== Gallus gallus A0A1D5NV31 (RRM domain-containing protein) ==

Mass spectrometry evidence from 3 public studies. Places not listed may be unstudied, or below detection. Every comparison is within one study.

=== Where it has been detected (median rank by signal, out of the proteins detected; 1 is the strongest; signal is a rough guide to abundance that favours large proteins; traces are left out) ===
  midbrain; rank 1500 of 5800 (1 study)
  bursa of Fabricius (Gallus gallus with Reticuloendotheliosis virus); rank 2200 of 5600 (1 study)

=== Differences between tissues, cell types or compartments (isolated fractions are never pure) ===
  migrasomes (collagen) vs cell body [Gallus gallus embryo cells]: 2.4-fold lower (n=3)
  migrasomes (trypsin) vs cell body [Gallus gallus embryo cells]: 2.1-fold lower (n=2)